Dorsal subventricular zone versus cerebral cortex in the mid-gestation human fetal brain

The dorsal subventricular zone, a germinal layer where radial glia and intermediate progenitors generate cortical neurons, was compared with the overlying cerebral cortex in formalin-fixed, paraffin-embedded fetal brains from 14-16 gestational weeks. Tissue cores were taken from both regions of a largely shared set of brains (7 and 6 individuals) and measured by label-free mass spectrometry.

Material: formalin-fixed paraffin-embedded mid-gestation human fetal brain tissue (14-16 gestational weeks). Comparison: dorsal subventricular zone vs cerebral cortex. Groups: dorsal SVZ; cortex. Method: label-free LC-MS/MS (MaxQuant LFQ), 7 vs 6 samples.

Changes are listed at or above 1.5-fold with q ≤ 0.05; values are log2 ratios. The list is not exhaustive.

Of 871 proteins compared, 28 were higher and 19 lower in “dorsal SVZ” than in “cortex”.

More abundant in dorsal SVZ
D-3-phosphoglycerate dehydrogenase (PHGDH) — +3.0, q=0.0006
Nestin (NES) — +2.9, q=0.005
Filamin-A (FLNA) — +2.4, q=0.001
Heat shock protein beta-1 (HSPB1) — +2.3, q=0.001
Na(+)/H(+) exchange regulatory cofactor NHE-RF1 (NHERF1) — +2.1, q=0.0006
Ezrin (EZR) — +2.0, q=0.005
Secernin-1 (SCRN1) — +2.0, q=0.005
Annexin A5 (ANXA5) — +2.0, q=0.001
Transgelin-2 (TAGLN2) — +1.9, q=0.004
Moesin (MSN) — +1.8, q=0.03
Bifunctional phosphoribosylaminoimidazole carboxylase/phosphoribosylaminoimidazole succinocarboxamide synthetase (PAICS) — +1.7, q=0.001
Vimentin (VIM) — +1.7, q=0.01
N(G),N(G)-dimethylarginine dimethylaminohydrolase 1 (DDAH1) — +1.7, q=0.0006
Fatty acid-binding protein 5 (FABP5) — +1.6, q=0.02
Ras GTPase-activating-like protein IQGAP1 (IQGAP1) — +1.6, q=0.01
4-trimethylaminobutyraldehyde dehydrogenase (ALDH9A1) — +1.5, q=0.02
Chloride intracellular channel protein 1 (CLIC1) — +1.5, q=0.02
Septin-2 (SEPTIN2) — +1.4, q=0.02
Polypyrimidine tract-binding protein 1 (PTBP1) — +1.4, q=0.01
Peroxiredoxin-6 (PRDX6) — +1.4, q=0.01
Kinesin heavy chain isoform 5C (KIF5C) — +1.3, q=0.04
Nucleosome assembly protein 1-like 1 (NAP1L1) — +1.2, q=0.02
Putative hydrolase DDAH2 (DDAH2) — +1.2, q=0.05
Annexin A6 (ANXA6) — +1.2, q=0.02
Elongation factor 1-delta (EEF1D) — +1.1, q=0.01
Inorganic pyrophosphatase (PPA1) — +1.1, q=0.02
Pyruvate kinase PKM (PKM) — +1.0, q=0.02

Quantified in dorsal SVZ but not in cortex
DNA replication licensing factor MCM3 (MCM3) — 6/7 replicates

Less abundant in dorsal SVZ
BTB/POZ domain-containing protein KCTD12 (KCTD12) — -2.7, q=0.001
Immunoglobulin superfamily member 21 (IGSF21) — -2.4, q=0.005
Hexokinase-1 (HK1) — -2.1, q=0.001
Core histone macro-H2A.2 (MACROH2A2) — -1.9, q=0.01
RNA-binding protein Nova-2 (NOVA2) — -1.7, q=0.003
Heterogeneous nuclear ribonucleoprotein A0 (HNRNPA0) — -1.6, q=0.01
Prolow-density lipoprotein receptor-related protein 1 (LRP1) — -1.6, q=0.004
Heterochromatin protein 1-binding protein 3 (HP1BP3) — -1.4, q=0.01
Tubulin beta-4A chain (TUBB4A) — -1.3, q=0.01
Heterogeneous nuclear ribonucleoprotein R (HNRNPR) — -1.3, q=0.01
Heterogeneous nuclear ribonucleoprotein H3 (HNRNPH3) — -1.2, q=0.02
ELAV-like protein 2 (ELAVL2) — -1.2, q=0.02
Splicing factor, proline- and glutamine-rich (SFPQ) — -1.1, q=0.02
Matrin-3 (MATR3) — -1.1, q=0.02
C-terminal-binding protein 1 (CTBP1) — -1.1, q=0.05
Paraspeckle component 1 (PSPC1) — -1.0, q=0.03
Y-box-binding protein 1 (YBX1) — -1.0, q=0.02
Neuronal migration protein doublecortin (DCX) — -1.0, q=0.02
Heterogeneous nuclear ribonucleoprotein A1 (HNRNPA1/HNRNPA1L2) — -0.9, q=0.02

Radial-glial and progenitor proteins such as nestin, vimentin, FABP5 and the serine-synthesis enzyme PHGDH are higher in the subventricular zone, together with ERM proteins and filamin A. The cortex instead has more doublecortin, the neuronal splicing regulators NOVA2 and ELAVL2 and several hnRNPs, as expected for its young neurons. The ganglionic eminences, also precursor-rich, largely share this pattern.